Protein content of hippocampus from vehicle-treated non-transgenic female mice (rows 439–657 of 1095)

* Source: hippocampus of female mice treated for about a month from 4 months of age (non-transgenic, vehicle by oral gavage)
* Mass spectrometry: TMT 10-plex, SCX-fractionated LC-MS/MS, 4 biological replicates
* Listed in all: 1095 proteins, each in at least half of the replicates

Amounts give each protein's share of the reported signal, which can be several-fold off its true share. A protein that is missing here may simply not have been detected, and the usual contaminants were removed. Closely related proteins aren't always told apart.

* Ntm: 0.029%
* Vti1a: 0.029%
* Gripap1: 0.029%
* Mtcl3: 0.029%
* Psme1: 0.028%
* Ubqln2: 0.028%
* Tom1: 0.028%
* Tfam: 0.028%
* Ubqln1: 0.027%
* Hdgf: 0.027%
* Eif4a2: 0.027%
* Purb: 0.027%
* Bcas1: 0.027%
* Anxa7: 0.026%
* Prkaca: 0.026%
* Slc1a2: 0.026%
* Vapb: 0.026%
* Slc25a3: 0.026%
* Negr1: 0.026%
* Map1b: 0.026%
* Capzb: 0.025%
* Pcbp1: 0.025%
* Rap2b: 0.025%
* Rhob: 0.025%
* Btf3l4: 0.025%
* Opcml: 0.025%
* Lysmd2: 0.025%
* Snx15: 0.025%
* Ensa: 0.025%
* Napa: 0.025%
* Snrnp70: 0.025%
* Crtc1: 0.025%
* Letm1: 0.025%
* Gpd2: 0.025%
* Sdhb: 0.024%
* Rab1a: 0.024%
* Ugp2: 0.024%
* Taf15: 0.024%
* Ca2: 0.024%
* Ahsa1: 0.024%
* Ndufb5: 0.024%
* Pakap: 0.024%
* Rbfox2: 0.024%
* Shank2: 0.024%
* Qki: 0.024%
* Lrrfip1: 0.024%
* Stx16: 0.024%
* Slc25a5: 0.024%
* Cbx5: 0.024%
* Eloc: 0.024%
* Oxr1: 0.024%
* Rtn1: 0.024%
* Vapa: 0.023%
* Guk1: 0.023%
* Rab7a: 0.023%
* Nrcam: 0.023%
* G3bp2: 0.023%
* Ppp1r9b: 0.023%
* Gpr158: 0.023%
* Hnrnph3: 0.023%
* Hnrnpf: 0.023%
* Fgfr1op2: 0.023%
* Nenf: 0.023%
* Psmb6: 0.023%
* Rabep1: 0.023%
* Hdgfl3: 0.022%
* Psmd4: 0.022%
* Cdc42: 0.022%
* Csrp1: 0.022%
* Clu: 0.022%
* Hadh: 0.022%
* Dlg2: 0.022%
* Hmox2: 0.022%
* Hbb-b1: 0.022%
* Sh3kbp1: 0.022%
* Pfdn4: 0.022%
* Hras: 0.022%
* Erp44: 0.022%
* Ciapin1: 0.021%
* Atp5j2: 0.021%
* Camk1d: 0.021%
* Cndp2: 0.021%
* Vsnl1: 0.021%
* Ccdc6: 0.021%
* Prkar2b: 0.021%
* Impa1: 0.021%
* Vdac3: 0.021%
* Ncl: 0.021%
* Dlg4: 0.021%
* Calr: 0.021%
* Anxa11: 0.021%
* Ubc: 0.021%
* Psd3: 0.021%
* Ddrgk1: 0.021%
* Wipf3: 0.02%
* Arpp21: 0.02%
* Actr3: 0.02%
* Glrx5: 0.02%
* Erh: 0.02%
* Atp1b2: 0.02%
* Tpd52l2: 0.02%
* Myl1: 0.02%
* Cnrip1: 0.02%
* Gpm6b: 0.02%
* Ddt: 0.02%
* Begain: 0.02%
* Echs1: 0.02%
* Vbp1: 0.02%
* Cct2: 0.02%
* Wbp2: 0.02%
* Tra2b: 0.02%
* Dnajb2: 0.019%
* Sorbs2: 0.019%
* Anxa6: 0.019%
* Pdxp: 0.019%
* Alb: 0.019%
* Etfa: 0.019%
* Suclg1: 0.019%
* Arpc3: 0.019%
* Cyb5: 0.019%
* Isca2: 0.019%
* Cops8: 0.019%
* Fam162a: 0.019%
* Gm11214: 0.019%
* Snx1: 0.019%
* Rltpr: 0.019%
* Myl9: 0.019%
* Mtfr1l: 0.018%
* Dynll2: 0.018%
* Ndufs2: 0.018%
* Syncrip: 0.018%
* Psmd11: 0.018%
* 2900026A02Rik: 0.018%
* Pacsin2: 0.018%
* Sh3bgrl: 0.018%
* Mpst: 0.018%
* Dpysl4: 0.018%
* Klc1: 0.018%
* Mt1: 0.018%
* Map6d1: 0.018%
* Slc25a22: 0.017%
* Ndel1: 0.017%
* Idh1: 0.017%
* Ppp2r1a: 0.017%
* Cnbp: 0.017%
* Rplp0: 0.017%
* Mt3: 0.017%
* Npm1: 0.017%
* Cacna2d1: 0.017%
* Fabp3: 0.017%
* Hdhd2: 0.017%
* Palmd: 0.017%
* Rheb: 0.017%
* Sumo2: 0.016%
* Atp6v1g1: 0.016%
* Phgdh: 0.016%
* Ndufa9: 0.016%
* Rac1: 0.016%
* Ube2m: 0.016%
* Atp1a2: 0.016%
* Eif4e: 0.016%
* Stmn3: 0.016%
* Hdhd3: 0.016%
* Pex5l: 0.016%
* Slc25a31: 0.016%
* Rps21: 0.016%
* Nudcd2: 0.016%
* Ubxn2b: 0.016%
* Ablim2: 0.016%
* Vps4a: 0.016%
* Ube2l3: 0.015%
* Nck2: 0.015%
* Rexo2: 0.015%
* Kctd12: 0.015%
* Ppp1r1b: 0.015%
* Pdxk: 0.015%
* Pak3: 0.015%
* Blvrb: 0.015%
* Enah: 0.015%
* Bola1: 0.015%
* Chchd6: 0.015%
* Micos13: 0.015%
* Lsm8: 0.015%
* Slirp: 0.015%
* Mapk3: 0.015%
* Hgs: 0.015%
* Ttc1: 0.015%
* Acat2: 0.015%
* Shroom2: 0.015%
* Fabp7: 0.014%
* Pygb: 0.014%
* Arpin: 0.014%
* Cap1: 0.014%
* Sncg: 0.014%
* Slc25a12: 0.014%
* Nptn: 0.014%
* Smap1: 0.014%
* Qdpr: 0.014%
* Ociad1: 0.014%
* Ap2s1: 0.014%
* Wdr1: 0.014%
* Acbd6: 0.014%
* Sub1: 0.014%
* Psmb1: 0.014%
* Sugt1: 0.013%
* Psmb7: 0.013%
* Nebl: 0.013%
* Mesd: 0.013%
* Rdx: 0.013%
* Clvs1: 0.013%
* Acot1: 0.013%
* Bsg: 0.013%
* Atp1b3: 0.013%
* Fyn: 0.013%
* Erc1: 0.013%
* Fam131b: 0.013%
* Arl3: 0.013%
* Camk2b: 0.013%
* Ndufaf2: 0.013%